## Serrate RNA effector molecule homolog (Srrt), Mus musculus (entries 1 to 215 of 430)

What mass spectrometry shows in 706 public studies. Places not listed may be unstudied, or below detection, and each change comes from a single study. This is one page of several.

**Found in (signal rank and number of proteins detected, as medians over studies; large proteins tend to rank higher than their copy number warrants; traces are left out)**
- induced regulatory T cells [no. 120 of 3800 (1 study)]
- lymph node T cells [no. 200 of 7000 (1 study)]
- activated CD4+ T cells [no. 210 of 4600 (2 studies, 140 to 270)]
- spinal cord stem cell cultures [no. 230 of 4900 (1 study)]
- naive CD4+ T cells [no. 210 of 3500 (4 studies, 92 to 420)]
- NSC-34 cells [no. 300 of 6300 (1 study)]
- hepatoma cells [no. 360 of 8600 (1 study)]
- B16-F10 cells [no. 360 of 7400 (1 study)]
- kidney medullary cells [no. 280 of 4200 (1 study)]
- spleen B cells [no. 340 of 5900 (2 studies, 250 to 420)]
- MH22a cells [no. 360 of 6300 (1 study)]
- Th2 cells [no. 390 of 7200 (2 studies, 340 to 450)]
- CGR8 cells [no. 380 of 6000 (1 study)]
- posterior presomitic mesoderm [no. 430 of 7400 (1 study)]
- naive CD8+ T cells [no. 350 of 4700 (2 studies, 330 to 360)]
- preMegE bone marrow progenitors [no. 330 of 4200 (1 study)]
- ML-1 cells [no. 430 of 7000 (1 study)]
- B cells [no. 400 of 6000 (3 studies, 270 to 500)]
- colon epithelium (Mus musculus with Citrobacter rodentium) [no. 420 of 6300 (1 study)]
- anterior presomitic mesoderm [no. 460 of 7500 (1 study)]
- CD4+ T cells [no. 410 of 6100 (9 studies, middle half 280 to 620)]
- somites [no. 460 of 7500 (1 study)]
- preCFU-E bone marrow progenitors [no. 360 of 4400 (1 study)]
- Hoxb8-FL cells [no. 270 of 2600 (1 study)]
- E0771 cells [no. 420 of 6000 (1 study)]
- embryo head [no. 490 of 7400 (1 study)]
- bone marrow pro/pre-B cells [no. 370 of 4200 (1 study)]
- MutuDC cells [no. 470 of 6400 (1 study)]
- T cells [no. 420 of 5100 (4 studies, 320 to 680)]
- B16 cells [no. 440 of 5600 (1 study)]
- cortical neurons (Mus musculus with West Nile virus) [no. 410 of 4800 (1 study)]
- neocortex [no. 430 of 5100 (1 study)]
- inhibitory forebrain neurons [no. 380 of 3800 (1 study)]
- KP-1 cells [no. 370 of 3600 (1 study)]
- blood basophils [no. 380 of 3700 (1 study)]
- bone marrow inflammatory monocytes [no. 510 of 6700 (1 study)]
- alveolar type 2 cells [no. 390 of 3700 (1 study)]
- LLC cells [no. 480 of 5500 (1 study)]
- activated splenocytes [no. 480 of 5000 (1 study)]
- immortalized macrophages [no. 390 of 3400 (2 studies, 380 to 400)]
- spleen T cells [no. 390 of 3300 (1 study)]
- activated B cells [no. 590 of 7800 (2 studies, 480 to 710)]
- spermatogonia [no. 540 of 5900 (2 studies, 360 to 720)]
- forebrain excitatory neurons [no. 480 of 4700 (1 study)]
- lung tumor [no. 500 of 5000 (2 studies, 310 to 680)]
- BMA3.1A7 cells [no. 520 of 5500 (1 study)]
- blood progenitor cells [no. 640 of 8300 (1 study)]
- MEF cells [no. 500 of 5100 (1 study)]
- N9 microglia [no. 560 of 6300 (1 study)]
- forebrain [no. 620 of 7600 (1 study)]
- gastruloids [no. 500 of 5000 (1 study)]
- pluripotent stem cells [no. 610 of 7000 (1 study)]
- thymus [no. 670 of 7800 (3 studies, 460 to 1100)]
- J774A.1 cells [no. 580 of 5900 (1 study)]
- spermatocytes [no. 630 of 7000 (1 study)]
- AML cells [no. 570 of 5600 (1 study)]
- CD8+ T cells [no. 620 of 6500 (15 studies, middle half 450 to 790)]
- CLU177 cells [no. 500 of 4100 (1 study)]
- glomerular endothelial cells [no. 490 of 4000 (1 study)]
- mIMCD-3 cells [no. 550 of 5100 (2 studies, 530 to 580)]
- embryonic stem cells [no. 550 of 4900 (26 studies, middle half 490 to 700)]
- type II pneumocytes [no. 320 of 1600 (1 study)]
- synovial fluid cells [no. 450 of 3100 (1 study)]
- Th17 cells [no. 550 of 4600 (2 studies, 220 to 870)]
- RAW264.7 cells [no. 580 of 4900 (5 studies, 470 to 1000)]
- cytotoxic T cells [no. 680 of 6600 (5 studies, 660 to 700)]
- marginal zone B cells [no. 590 of 4900 (1 study)]
- spinal cord macrophages [no. 780 of 8400 (1 study)]
- splenic marginal zone B cells [no. 600 of 4900 (1 study)]
- Neuro-2a cells [no. 710 of 6900 (3 studies, 510 to 1300)]
- BV-2 cells [no. 660 of 6000 (5 studies, 320 to 1700)]
- KPK cells [no. 530 of 3700 (1 study)]
- primary neurons [no. 850 of 9200 (1 study)]
- fibroblasts [no. 710 of 6400 (2 studies, 660 to 750)]
- intestinal organoids [no. 600 of 4600 (3 studies, 590 to 740)]
- granulosa cells [no. 510 of 3200 (1 study)]
- bone marrow monocytes [no. 580 of 4100 (1 study)]
- mast cells [no. 740 of 6600 (1 study)]
- spinal cord neural stem cells [no. 670 of 5400 (1 study)]
- ovary [no. 770 of 6900 (2 studies, 590 to 950)]
- round spermatids [no. 730 of 6100 (2 studies, 480 to 980)]
- cortical astrocytes [no. 760 of 6500 (1 study)]
- cortical neurons [no. 710 of 5500 (7 studies, 400 to 1800)]
- head [no. 730 of 5800 (1 study)]
- T-cell blasts [no. 620 of 4100 (1 study)]
- liver endothelial cells [no. 620 of 4100 (1 study)]
- intestinal epithelial cells [no. 820 of 7300 (1 study)]
- diaphragm [no. 760 of 6100 (1 study)]
- microglia [no. 720 of 5600 (10 studies, middle half 550 to 1200)]
- lung fibroblasts [no. 820 of 7100 (1 study)]
- preosteoclasts [no. 730 of 5600 (1 study)]
- RAW264.7 cells (Mus musculus with Streptococcus suis) [no. 520 of 2800 (1 study)]
- neural retina [no. 780 of 6200 (2 studies, 360 to 1200)]
- liver sinusoidal endothelial cells [no. 800 of 6500 (1 study)]
- leukemia stem cells [no. 770 of 6100 (2 studies, 740 to 810)]
- skin fibroblasts [no. 730 of 5400 (1 study)]
- IMG microglial cells [no. 890 of 7700 (2 studies, 480 to 1300)]
- femur [no. 800 of 6200 (1 study)]
- neural progenitor cells [no. 500 of 2400 (3 studies, 440 to 600)]
- cancer-associated fibroblasts [no. 770 of 5500 (1 study)]
- intestine [no. 910 of 7600 (3 studies, 600 to 1400)]
- bone marrow neutrophils [no. 660 of 4000 (3 studies, 520 to 1100)]
- mesangial cells [no. 620 of 3500 (1 study)]
- ileum [no. 840 of 6100 (1 study)]
- Ba/F3 cells [no. 760 of 4900 (3 studies, 480 to 780)]
- LM3 cells [no. 820 of 5800 (1 study)]
- embryonic cerebral cortex [no. 850 of 6200 (2 studies, 710 to 1000)]
- lung neutrophils [no. 690 of 4000 (2 studies, 590 to 790)]
- kidney glomerulus [no. 1000 of 8800 (1 study)]
- bEnd.3 cells [no. 800 of 5300 (2 studies, 580 to 1000)]
- Pfa1 cells [no. 700 of 4100 (1 study)]
- colon epithelial cells [no. 750 of 4700 (5 studies, 530 to 1100)]
- pre-B cells [no. 600 of 3000 (2 studies, 540 to 660)]
- cortical projection neurons [no. 420 of 1400 (1 study)]
- lung tumor-derived cells [no. 470 of 1800 (1 study)]
- pancreatic epithelial cells [no. 830 of 5400 (1 study)]
- pelvis [no. 900 of 6100 (1 study)]
- lineage-negative bone marrow cells [no. 730 of 4000 (1 study)]
- fetal liver HSPCs [no. 710 of 3800 (1 study)]
- peritoneal exudate cells [no. 810 of 4700 (1 study)]
- distal colon [no. 900 of 6000 (1 study)]
- forearm bone [no. 940 of 6400 (1 study)]
- spleen [no. 940 of 6300 (12 studies, middle half 760 to 1200)]
- peritoneal mast cells [no. 810 of 4700 (1 study)]
- cortical GFP-negative cells [no. 760 of 3900 (2 studies, 660 to 850)]
- hematopoietic stem cells [no. 470 of 1500 (3 studies, 310 to 550)]
- cardiac endothelial cells [no. 560 of 2100 (1 study)]
- proximal colon [no. 950 of 5900 (1 study)]
- retina [no. 680 of 3100 (15 studies, middle half 470 to 940)]
- reprogrammed hepatocytes [no. 770 of 3800 (1 study)]
- muscle stem cells [no. 960 of 5900 (2 studies, 760 to 1200)]
- podocytes [no. 940 of 5500 (2 studies, 820 to 1000)]
- dentate gyrus granule cell layer [no. 780 of 3700 (1 study)]
- γδT17 cells [no. 1000 of 6100 (1 study)]
- MPC3 cells [no. 650 of 2500 (1 study)]
- embryonic fibroblasts [no. 920 of 5000 (25 studies, middle half 700 to 1200)]
- hematopoietic progenitor cells [no. 1100 of 6600 (1 study)]
- MIN6 cells [no. 980 of 5600 (2 studies, 650 to 1300)]
- NIH-3T3 cells [no. 890 of 4600 (8 studies, middle half 760 to 1000)]
- primary myoblasts [no. 940 of 5000 (2 studies, 480 to 1400)]
- Pfa1 embryonic fibroblasts [no. 580 of 1900 (1 study)]
- Hoxb8 progenitor cells [no. 920 of 4800 (1 study)]
- Y1 cells [no. 780 of 3400 (1 study)]
- C2C12 cells [no. 1000 of 6100 (2 studies, 970 to 1100)]
- small cell lung cancer cells [no. 1000 of 5700 (1 study)]
- blastocyst [no. 890 of 4300 (4 studies, 790 to 1200)]
- small intestine [no. 1100 of 6000 (2 studies, 380 to 1700)]
- CT26 cells [no. 620 of 2100 (1 study)]
- neural stem cells [no. 820 of 3600 (4 studies, 410 to 1100)]
- jejunum [no. 1100 of 6700 (2 studies, 1000 to 1200)]
- kidney tubules [no. 1100 of 6100 (2 studies, 970 to 1200)]
- testis [no. 1000 of 5200 (9 studies, middle half 880 to 1100)]
- immortalized bone marrow-derived macrophages [no. 930 of 4400 (5 studies, 480 to 1000)]
- natural killer cells [no. 940 of 4600 (2 studies, 560 to 1300)]
- muscle satellite cells [no. 730 of 2700 (1 study)]
- cardiac outflow tract [no. 1100 of 6200 (1 study)]
- iKras PDAC cells [no. 1000 of 5100 (1 study)]
- bone marrow-derived macrophages [no. 1000 of 5100 (11 studies, middle half 820 to 1500)]
- cortical thymic epithelial cells [no. 780 of 2900 (1 study)]
- splenic CD4+ T cells [no. 600 of 1700 (1 study)]
- sublingual gland [no. 920 of 3900 (1 study)]
- macrophages [no. 1100 of 5500 (2 studies)]
- aorta [no. 1000 of 4600 (2 studies, 290 to 1700)]
- calvaria [no. 1000 of 4600 (1 study)]
- astrocytes [no. 1300 of 6800 (2 studies, 1100 to 1400)]
- Paneth cells (Mus musculus with Salmonella enterica) [no. 1000 of 4600 (1 study)]
- Paneth cells [no. 1000 of 4600 (1 study)]
- glomeruli [no. 1500 of 9700 (1 study)]
- thalamus [no. 1500 of 8800 (1 study)]
- rod photoreceptors [no. 510 of 1100 (1 study)]
- tail tendon [no. 760 of 2300 (1 study)]
- pancreatic cancer cells [no. 1300 of 7100 (1 study)]
- NCU10K cells [no. 960 of 3600 (1 study)]
- hepatocytes [no. 1200 of 5300 (4 studies, 850 to 1600)]
- RIL-175 cells [no. 710 of 1900 (1 study)]
- mammary tumor cells [no. 850 of 2800 (2 studies, 840 to 870)]
- tenocytes [no. 1300 of 6200 (1 study)]
- glomerulus [no. 1200 of 5100 (4 studies, 580 to 1400)]
- lung adenocarcinoma cells [no. 1200 of 5500 (1 study)]
- osteoclasts [no. 970 of 3400 (1 study)]
- LSK hematopoietic stem and progenitor cells [no. 650 of 1500 (1 study)]
- kidney abscess (Mus musculus with Staphylococcus aureus) [no. 770 of 2100 (1 study)]
- small intestine epithelium [no. 1100 of 4200 (2 studies, 840 to 1400)]
- colon crypt stem cells [no. 680 of 1600 (1 study)]
- AML12 cells [no. 1100 of 4100 (3 studies, 390 to 1100)]
- back skin [no. 1000 of 3600 (1 study)]
- cone photoreceptors [no. 580 of 1100 (1 study)]
- intestinal crypts [no. 1100 of 3800 (2 studies, 990 to 1200)]
- activated T cells [no. 840 of 2300 (1 study)]
- colon (Mus musculus with Citrobacter rodentium) [no. 1200 of 4700 (1 study)]
- cerebral microvessels [no. 860 of 2300 (1 study)]
- oocytes [no. 1100 of 3600 (4 studies, 620 to 2400)]
- pancreatic islets [no. 1400 of 5900 (5 studies, 1100 to 1900)]
- neuroblastoma tumor [no. 1700 of 8200 (2 studies, 810 to 2500)]
- peritoneal macrophages [no. 1500 of 6800 (1 study)]
- large intestine [no. 1600 of 7300 (1 study)]
- dentate gyrus [no. 1300 of 4700 (1 study)]
- cecum [no. 1200 of 4200 (1 study)]
- nucleus pulposus [no. 1200 of 4300 (1 study)]
- prefrontal cortex [no. 1400 of 5600 (4 studies, 1000 to 1700)]
- cultured hippocampal neurons [no. 1300 of 4400 (1 study)]
- skin [no. 1000 of 2700 (3 studies, 640 to 1500)]
- lens [no. 1100 of 3100 (2 studies, 1000 to 1100)]
- splenic red pulp macrophages [no. 1600 of 6400 (1 study)]
- submandibular gland [no. 1200 of 3900 (1 study)]
- thoracic aorta [no. 1800 of 7900 (1 study)]
- hippocampal CA pyramidal cell layer [no. 1200 of 3800 (1 study)]
- forepaw [no. 1200 of 3500 (1 study)]
- bone marrow [no. 1000 of 2600 (5 studies, 490 to 1300)]
- colon absorptive progenitor cells [no. 820 of 1600 (1 study)]
- paw skin [no. 1700 of 6900 (2 studies, 1300 to 2200)]
- Hepa 1-6 cells [no. 1600 of 6100 (2 studies, 1400 to 1900)]
- kidney [no. 1500 of 5200 (23 studies, middle half 1300 to 1800)]
- Hoxb8-derived neutrophils [no. 1300 of 3900 (1 study)]
- EpH4 cells [no. 880 of 1800 (1 study)]